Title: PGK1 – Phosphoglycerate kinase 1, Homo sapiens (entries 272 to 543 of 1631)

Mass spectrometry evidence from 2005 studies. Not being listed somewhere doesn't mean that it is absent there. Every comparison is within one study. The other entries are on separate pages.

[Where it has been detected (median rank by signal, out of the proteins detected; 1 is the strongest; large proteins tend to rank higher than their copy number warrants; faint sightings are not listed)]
• EBC-1 cells; #41 of 5000 (2 studies, 29 to 53)
• Panc 10.05 cells; #43 of 5500 (1 study)
• WM-266-4 cells; #29 of 2500 (1 study)
• A549 cells (Homo sapiens with Simian adenovirus Y25 with Severe acute respiratory syndrome coronavirus 2); #47 of 6400 (1 study)
• KCNR cells; #55 of 8700 (1 study)
• HepaRG cells; #28 of 2200 (3 studies, 25 to 30)
• occipital cortex; #37 of 3800 (1 study)
• cholangiocytes; #52 of 7500 (1 study)
• brainstem organoids; #33 of 3000 (1 study)
• bone marrow stromal cells; #32 of 2800 (2 studies, 27 to 37)
• SD-1 cells; #46 of 5700 (1 study)
• metastatic pancreatic ductal adenocarcinoma tumor; #51 of 7000 (1 study)
• blood outgrowth endothelial cells; #56 of 8300 (1 study)
• mature monocyte-derived dendritic cells (Homo sapiens with human herpesvirus 2); #38 of 3800 (1 study)
• A-498 cells; #53 of 7400 (1 study)
• Hs68 cells; #21 of 1200 (1 study)
• HEK293 Flp-In cells; #57 of 8400 (1 study)
• pancreatic tumor epithelium; #35 of 3200 (1 study)
• A549-ACE2 cells (Homo sapiens with Severe acute respiratory syndrome-related coronavirus); #47 of 5700 (1 study)
• nasal epithelium ALI culture (Homo sapiens with Severe acute respiratory syndrome coronavirus 2); #41 of 4300 (1 study)
• frontal cortex; #37 of 3500 (6 studies, 8 to 63)
• premotor cortex; #38 of 3700 (1 study)
• Ramos cells; #42 of 4500 (5 studies, 38 to 56)
• SW480 and SW620 cells; #38 of 3700 (1 study)
• SeAx cells; #37 of 3500 (1 study)
• CD4+ CAR-T cells; #45 of 5100 (1 study)
• dentate gyrus; #44 of 4900 (1 study)
• Caki-2 cells; #19 of 910 (1 study)
• monocyte-derived macrophages; #37 of 3400 (11 studies, middle half 26 to 55)
• TEX cells; #52 of 6800 (1 study)
• hippocampus; #41 of 4100 (4 studies, 21 to 190)
• bone marrow plasma cells; #40 of 3900 (1 study)
• imBMEP-A cells; #38 of 3500 (1 study)
• skin organoid epidermis; #54 of 7100 (1 study)
• synovial fibroblasts; #30 of 2200 (3 studies, 21 to 320)
• BT-549 cells; #50 of 5900 (4 studies, 29 to 71)
• GSC456 glioblastoma stem cells; #54 of 7000 (1 study)
• medulla oblongata; #35 of 2900 (1 study)
• HT-1080 cells; #46 of 5000 (5 studies, 28 to 57)
• differentiated neural progenitor cells; #50 of 5900 (1 study)
• skeletal muscle myotubes; #38 of 3400 (2 studies, 23 to 53)
• brain endothelial cells; #60 of 8500 (1 study)
• neutrophils; #36 of 3100 (4 studies, 19 to 45)
• endometrium; #41 of 4000 (1 study)
• NUGC cells; #31 of 2200 (1 study)
• T-REx-293 cells; #55 of 7100 (2 studies, 47 to 63)
• trophectoderm stem cells; #36 of 3000 (1 study)
• UPMD2 cells; #37 of 3200 (1 study)
• pancreatic β-like cell spheroids; #32 of 2400 (1 study)
• HCC1937 cells; #42 of 4100 (1 study)
• HFFF-TERT fibroblasts (Homo sapiens with Vaccinia virus); #55 of 6900 (2 studies, 51 to 59)
• MDA-MB-415 cells; #42 of 4000 (1 study)
• iPSC-derived dopaminergic neurons; #62 of 8800 (1 study)
• iPSC-derived cardiac cells; #55 of 6800 (1 study)
• type 1 skeletal muscle fibers; #29 of 1900 (1 study)
• adrenal medulla; #33 of 2400 (1 study)
• N/TERT keratinocytes; #46 of 4700 (1 study)
• cancer-associated fibroblasts; #55 of 6700 (2 studies, 29 to 81)
• MIA PaCa-2 cells; #48 of 5100 (13 studies, middle half 39 to 85)
• lung endothelial cells; #62 of 8500 (1 study)
• SK-MEL-147 cells; #60 of 8000 (1 study)
• HFFF2 cells; #55 of 6700 (1 study)
• HFFF-TERT fibroblasts; #56 of 6900 (2 studies, 51 to 61)
• A549-ACE2 cells (Homo sapiens with Severe acute respiratory syndrome coronavirus 2); #51 of 5700 (3 studies, 48 to 120)
• amygdala; #28 of 1700 (1 study)
• CD8+ CAR-T cells; #54 of 6400 (1 study)
• kidney organoids; #42 of 3800 (2 studies, 32 to 52)
• H226 cells; #38 of 3100 (1 study)
• U251 cells; #50 of 5400 (3 studies, 21 to 110)
• MCF7 cells; #44 of 4100 (38 studies, middle half 28 to 60)
• U2OS cells; #50 of 5400 (17 studies, middle half 37 to 81)
• peripheral blood leukemia cells; #51 of 5600 (3 studies, 34 to 76)
• germinal vesicle oocytes; #53 of 6000 (1 study)
• lung tumor; #47 of 4700 (5 studies, 14 to 120)
• SQ20B cells; #39 of 3200 (1 study)
• endothelial colony forming cells; #63 of 8300 (1 study)
• HUVEC; #54 of 6000 (7 studies, 40 to 100)
• PANC-1 cells; #43 of 3800 (10 studies, middle half 36 to 60)
• OKF6/TERT1 cells; #45 of 4100 (1 study)
• TT cells; #63 of 8100 (1 study)
• PL45 cells; #35 of 2500 (1 study)
• MOLM-13 cells; #49 of 4800 (4 studies, 25 to 56)
• podocytes; #36 of 2700 (2 studies, 36 to 37)
• EGI-1 cells; #54 of 5800 (1 study)
• hTERT RPE-1 cells; #60 of 7100 (3 studies, 56 to 130)
• ABC-1 cells; #41 of 3300 (1 study)
• pheochromocytoma cells; #43 of 3600 (1 study)
• SW1990 cells; #60 of 7000 (1 study)
• 22Rv1 cells; #51 of 5100 (9 studies, middle half 38 to 85)
• naive pluripotent stem cells; #47 of 4300 (1 study)
• CD34+ bone marrow cells; #46 of 4100 (1 study)
• MCF10A cells; #42 of 3400 (11 studies, middle half 30 to 80)
• CD8+ T cells; #33 of 2100 (5 studies, 23 to 87)
• SK-N-BE(2) cells (Homo sapiens with Human alphaherpesvirus 3); #54 of 5600 (1 study)
• SNU-C5 cells (Homo sapiens with Escherichia coli); #69 of 9100 (1 study)
• SK-BR-3 cells; #54 of 5600 (3 studies, 26 to 240)
• iPSC-derived cortical neurons; #54 of 5500 (2 studies, 43 to 64)
• dermal interstitial fluid; #26 of 1300 (1 study)
• NCI-H1650 cells; #42 of 3300 (1 study)
• tumor interstitial fluid; #27 of 1400 (2 studies, 18 to 36)
• BT40 cells; #50 of 4600 (1 study)
• T cells; #45 of 3700 (7 studies, 15 to 79)
• giant cell tumor of bone cells; #62 of 7000 (1 study)
• SiHa cells; #28 of 1400 (1 study)
• LNCaP AI cells; #61 of 6700 (1 study)
• colon organoids; #43 of 3300 (3 studies, 31 to 74)
• kidney endothelial cells; #69 of 8500 (1 study)
• T47D cells; #49 of 4300 (8 studies, middle half 33 to 64)
• cardiac endothelial cells; #69 of 8400 (1 study)
• WPMY-1 cells; #42 of 3100 (1 study)
• SH-SY5Y cells; #64 of 7100 (15 studies, middle half 42 to 76)
• fibroblasts (Homo sapiens with Murine respirovirus); #65 of 7300 (1 study)
• cartilage; #19 of 620 (1 study)
• articular chondrocytes; #48 of 4000 (2 studies, 14 to 82)
• left ventricle; #54 of 5000 (5 studies, 16 to 90)
• HMEC-1 cells; #44 of 3300 (1 study)
• tumor pericytes; #57 of 5600 (1 study)
• mammary epithelial and breast cancer cell lines; #50 of 4300 (1 study)
• skin-derived mast cells; #49 of 4100 (1 study)
• T24 cells; #42 of 3000 (3 studies, 37 to 110)
• A549-ACE2 cells; #58 of 5700 (3 studies, 50 to 120)
• keratinocytes; #50 of 4100 (6 studies, 42 to 110)
• NT2 cells; #60 of 6100 (2 studies, 31 to 90)
• HPAC cells; #38 of 2400 (3 studies, 19 to 48)
• chronic lymphocytic leukemia cells; #48 of 3800 (3 studies, 24 to 59)
• Calu-3 cells; #67 of 7400 (2 studies, 25 to 110)
• pancreatic duct-like organoids; #56 of 5200 (2 studies, 55 to 57)
• VL-17A cells; #61 of 6100 (1 study)
• BJ fibroblasts; #39 of 2500 (1 study)
• lymphoblastoid cells; #47 of 3600 (2 studies, 35 to 59)
• SNU-C5 cells; #70 of 8000 (1 study)
• cerebellum; #48 of 3700 (5 studies, 35 to 82)
• KM12L4a cells; #59 of 5600 (1 study)
• Hs 766T cells; #38 of 2400 (2 studies, 35 to 42)
• kidney tubulointerstitium; #65 of 6800 (1 study)
• heart left ventricle; #44 of 3100 (5 studies, 35 to 92)
• SK-N-SH cells (Homo sapiens with Severe acute respiratory syndrome coronavirus 2); #54 of 4600 (1 study)
• dermal fibroblasts; #58 of 5300 (10 studies, middle half 36 to 140)
• epidermis of skin equivalent; #48 of 3700 (1 study)
• midbrain organoids; #52 of 4400 (2 studies, 44 to 61)
• myotubes; #40 of 2500 (3 studies, 18 to 150)
• astrocytes (Homo sapiens with Severe acute respiratory syndrome coronavirus 2); #60 of 5600 (1 study)
• HEK293 cells; #58 of 5300 (54 studies, middle half 45 to 100)
• SK-OV-3 cells; #54 of 4400 (4 studies, 19 to 110)
• medulloblastoma; #71 of 7700 (2 studies, 41 to 100)
• BJ-5ta cells; #65 of 6400 (1 study)
• MAST109 cells; #76 of 8700 (1 study)
• Capan-2 cells; #40 of 2400 (3 studies, 38 to 47)
• iPSC-derived neurons; #68 of 6800 (6 studies, 45 to 120)
• A549 cells (Homo sapiens with Influenza B virus); #60 of 5300 (1 study)
• iPSC-derived neuronal cells; #72 of 7600 (1 study)
• DLD-1 cells; #51 of 3800 (9 studies, middle half 32 to 62)
• neurons; #63 of 5800 (1 study)
• kidney; #44 of 2700 (10 studies, middle half 32 to 69)
• cytotrophoblast progenitor cells; #45 of 2900 (1 study)
• PNT1A cells; #61 of 5300 (1 study)
• Hep3B2.1-7 cells; #68 of 6600 (1 study)
• HFFF-TERT fibroblasts (Homo sapiens with human cytomegalovirus); #64 of 5800 (1 study)
• SW48 cells; #49 of 3400 (1 study)
• NCM460 cells; #31 of 1300 (1 study)
• LN-229 cells; #38 of 2000 (2 studies, 22 to 53)
• SK-HEP-1 cells; #51 of 3600 (1 study)
• terminal ileum; #33 of 1500 (1 study)
• BE(2)-C cells; #62 of 5400 (2 studies, 50 to 75)
• cardiac organoids; #62 of 5200 (2 studies, 55 to 68)
• blood neutrophils; #50 of 3500 (10 studies, middle half 46 to 89)
• oral squamous cell carcinoma tissue; #35 of 1700 (1 study)
• colorectal tumor; #54 of 4000 (5 studies, 16 to 240)
• iPSC-derived astrocytes (Homo sapiens with JC polyomavirus); #74 of 7600 (1 study)
• dermal lymphatic endothelial cells; #58 of 4600 (1 study)
• HEK293T cells; #58 of 4700 (50 studies, middle half 44 to 94)
• double-positive cells; #65 of 5800 (1 study)
• JSQ-3 cells; #49 of 3300 (1 study)
• tonsil; #52 of 3600 (2 studies, 47 to 56)
• HT-29 cells; #73 of 7100 (6 studies, 32 to 260)
• 3D bone model; #50 of 3300 (1 study)
• brain; #56 of 4300 (6 studies, 34 to 160)
• Mast97 cells; #81 of 8700 (1 study)
• Flp-In 293 cells; #76 of 7700 (1 study)
• pancreatic stroma; #39 of 2000 (1 study)
• HFF-1 cells (Homo sapiens with Human betaherpesvirus 5); #62 of 5100 (1 study)
• pleura; #65 of 5500 (1 study)
• A1847 cells; #58 of 4400 (1 study)
• LNCaP-abl cells; #38 of 1900 (1 study)
• osteoblasts; #74 of 7100 (1 study)
• high-grade glioma; #52 of 3500 (2 studies, 47 to 57)
• proximal colon; #35 of 1600 (1 study)
• HepG2 cells; #68 of 5800 (21 studies, middle half 46 to 130)
• HFFF-TERT fibroblasts (Homo sapiens with Human betaherpesvirus 5); #74 of 7000 (2 studies, 41 to 110)
• amnion; #41 of 2100 (1 study)
• NCI-H2030 cells; #67 of 5600 (2 studies, 20 to 110)
• HaCaT cells; #43 of 2300 (10 studies, middle half 40 to 48)
• MFM223 and MDA-MB-231 cells; #75 of 6900 (1 study)
• iPSC-derived neural cells; #82 of 8300 (1 study)
• bone marrow; #56 of 3800 (2 studies, 16 to 96)
• A375R cells; #68 of 5600 (1 study)
• brown adipocytes; #50 of 3100 (1 study)
• aortic endothelial cells; #71 of 6100 (2 studies, 66 to 76)
• DU145 cells; #72 of 6200 (2 studies, 33 to 110)
• HCT116 cells; #66 of 5300 (33 studies, middle half 45 to 110)
• distal colon; #36 of 1600 (1 study)
• lymph node; #41 of 2000 (1 study)
• HFF-1 cells; #63 of 4700 (4 studies, 54 to 94)
• thyroid gland; #58 of 4000 (3 studies, 48 to 110)
• RD cells (Homo sapiens with Enterovirus A71); #47 of 2600 (1 study)
• KGN cells; #59 of 4100 (3 studies, 32 to 78)
• alveolar type 2 epithelial cells; #47 of 2600 (1 study)
• LX-2 cells; #79 of 7300 (2 studies, 58 to 100)
• MRC-5 cells; #55 of 3500 (3 studies, 41 to 73)
• skin tumor; #55 of 3500 (2 studies, 40 to 70)
• dermal microvascular endothelial cells; #76 of 6700 (2 studies, 66 to 86)
• muscle-tendon tissue; #51 of 3000 (1 study)
• WI-38 cells; #47 of 2500 (1 study)
• SNU-475 cells; #30 of 1000 (1 study)
• BEAS-2B cells; #47 of 2500 (3 studies, 39 to 160)
• LS174T cells; #64 of 4700 (2 studies, 42 to 87)
• iPSC-derived endothelial cells; #77 of 6700 (1 study)
• OVCAR-8 cells; #73 of 6000 (3 studies, 51 to 85)
• nasal mucosa; #46 of 2400 (2 studies, 40 to 53)
• meibomian gland carcinoma cells; #58 of 3800 (1 study)
• NB1 cells; #86 of 8300 (2 studies, 51 to 120)
• H460 cells; #66 of 4800 (2 studies, 60 to 71)
• neural progenitor cells; #72 of 5700 (5 studies, 53 to 120)
• RPE1 cells; #52 of 3000 (6 studies, 31 to 210)
• Caki-1 cells; #40 of 1700 (2 studies, 14 to 66)
• OSU-CLL cells; #28 of 840 (1 study)
• H1975 cells; #53 of 3000 (1 study)
• naive B cells; #56 of 3300 (2 studies, 30 to 81)
• bone marrow stromal stem cells; #59 of 3700 (1 study)
• acute myeloid leukemia cells; #64 of 4300 (1 study)
• temporal lobe; #60 of 3800 (1 study)
• meningioma; #32 of 1100 (3 studies, 20 to 53)
• head and neck squamous cell carcinoma tumor; #94 of 9200 (1 study)
• synovial membrane; #82 of 7000 (1 study)
• breast tumor; #56 of 3200 (9 studies, middle half 46 to 62)
• B cells; #53 of 2900 (3 studies, 42 to 95)
• foreskin fibroblasts; #54 of 3000 (3 studies, 54 to 220)
• iPSC-derived myoblasts; #75 of 5700 (1 study)
• teratoma; #58 of 3400 (1 study)
• brain organoids (Homo sapiens with Oropouche virus); #72 of 5200 (1 study)
• pancreatic cancer cells; #79 of 6300 (3 studies, 49 to 100)
• peripheral blood mononuclear cells; #77 of 5900 (5 studies, 18 to 130)
• Huh1 cells; #77 of 5900 (2 studies, 65 to 89)
• tumor-associated macrophages; #69 of 4700 (2 studies, 31 to 110)
• lens; #30 of 880 (2 studies, 27 to 33)
• stem cell-derived cerebral organoids; #76 of 5600 (1 study)
• pluripotent stem cell-derived neurons; #65 of 4100 (1 study)
• OE33 cells; #69 of 4600 (2 studies, 34 to 100)
• MUTZ-3 cells; #66 of 4200 (1 study)
• soleus muscle; #70 of 4700 (2 studies, 53 to 87)
• pluripotent stem cells; #77 of 5600 (1 study)
• exocrine pancreas parenchyma; #51 of 2500 (1 study)
• MEG-01 cells; #88 of 7300 (2 studies, 84 to 92)
• QBI-293 cells; #86 of 7000 (1 study)
• prostate tumor orthograft (Homo sapiens with Mus musculus); #56 of 3000 (1 study)
• induced pluripotent stem cells; #86 of 7000 (20 studies, middle half 66 to 140)
• brainstem; #66 of 4000 (1 study)
• MEL202 R625G-DEG cells; #93 of 7900 (1 study)
• A431 cells; #82 of 6200 (4 studies, 45 to 370)
• neuroepithelial stem cells; #60 of 3200 (1 study)
• platelets; #59 of 3100 (7 studies, 39 to 88)
• NCI-H292 cells; #48 of 2000 (1 study)
• C-28/I2 cells; #66 of 3800 (1 study)
• right ventricle myocardium; #55 of 2600 (1 study)
• SU-DIPGXIII cells; #55 of 2600 (1 study)
• skeletal muscle fibers; #50 of 2200 (7 studies, 26 to 550)
• cultured breast cell line; #90 of 6900 (1 study)
• A549 cells (Homo sapiens with Human adenovirus C serotype 5); #81 of 5600 (1 study)
• adrenal gland; #86 of 6300 (3 studies, 63 to 130)
• CaOV3 cells; #77 of 5000 (1 study)
• astrocytes (Homo sapiens with Human immunodeficiency virus 1 with Severe acute respiratory syndrome coronavirus 2); #81 of 5600 (1 study)
• SUIT-2 cells; #52 of 2300 (2 studies, 51 to 53)